# Effect of dietary fish oil on lipids of tumor-free rat distal colon (negative mode)

Rats without tumors were fed a diet with or without fish oil, a source of the omega-3 fatty acids EPA and DHA. Their distal colon lipids were compared by reversed-phase LC-MS in negative-ion mode. Dietary omega-3 fatty acids are known to be built into membrane phospholipids, partly at the expense of the omega-6 arachidonic acid.

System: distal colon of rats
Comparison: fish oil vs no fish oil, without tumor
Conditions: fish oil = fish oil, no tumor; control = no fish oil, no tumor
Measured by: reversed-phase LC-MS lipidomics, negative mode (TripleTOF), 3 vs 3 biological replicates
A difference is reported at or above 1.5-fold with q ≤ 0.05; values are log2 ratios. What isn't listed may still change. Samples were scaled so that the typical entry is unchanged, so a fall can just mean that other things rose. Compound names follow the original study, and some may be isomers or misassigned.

Of 248 compounds tested, 29 were higher and 23 lower in “fish oil” than in “control”.

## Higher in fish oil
molecule	log2 fold change	q
PE P-36:5	+3.2	1e-06
PG 44:12	+3.2	4e-06
PA 38:5	+3.1	0.008
PG 42:11	+2.9	0.04
PE 36:6	+2.4	0.002
PI 40:6	+2.2	0.003
PC 42:11	+2.2	0.03
PC 34:5	+2.1	0.02
PC 36:5	+2.0	4e-06
PS 40:5	+1.6	5e-05
PC 40:6	+1.5	0.006
PE P-42:6	+1.5	0.003
PS 40:6	+1.5	4e-05
PI 38:6	+1.4	0.007
CL 68:1	+1.3	0.04
PS 38:6	+1.2	0.005
PC 38:7	+1.2	0.005
PI 34:1	+1.2	0.0003
PG 44:11	+1.2	0.005
PE P-38:6	+1.2	5e-05
PS 40:7	+1.1	0.04
PI 38:5	+1.0	0.007
PE 37:6	+1.0	0.03
PS 38:5	+0.9	0.007
PC 38:6	+0.8	0.005
PC 35:1	+0.7	0.03
PS 36:2	+0.7	0.008
PE 40:6	+0.7	0.01
PE P-40:6	+0.6	0.003

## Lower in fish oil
metabolite	log2 fold change	q
PG 44:8	-3.2	0.001
PG 42:8	-2.5	0.003
PS 40:4	-2.1	4e-06
PG 44:10	-2.0	0.0005
PC 40:4	-2.0	1e-05
PE 40:4	-2.0	4e-06
CL 76:8	-1.9	0.01
LPE 22:4	-1.8	0.02
FA 22:3	-1.8	0.0006
PG 42:9	-1.7	0.003
PG 44:9	-1.5	0.004
PG 40:6	-1.4	0.005
PG 38:5	-1.4	0.007
PG 40:5	-1.4	0.03
PA 38:4	-1.4	0.05
PC 38:4	-1.1	5e-05
CL 74:7	-1.1	0.0003
PE P-40:4	-1.0	0.0001
PG 38:4	-0.9	0.006
PC 36:4	-0.9	0.0003
PE P-38:4	-0.8	0.0002
PE 40:3	-0.8	0.002
FA 22:2	-0.8	0.03

Many species with five to seven double bonds, consistent with EPA or DHA chains, rise with fish oil. Examples are PE P-36:5, PC 36:5, PE 36:6 and PE P-42:6. Species with four double bonds typical of arachidonate, such as PE 40:4, PC 38:4, PC 36:4 and PE P-38:4, fall.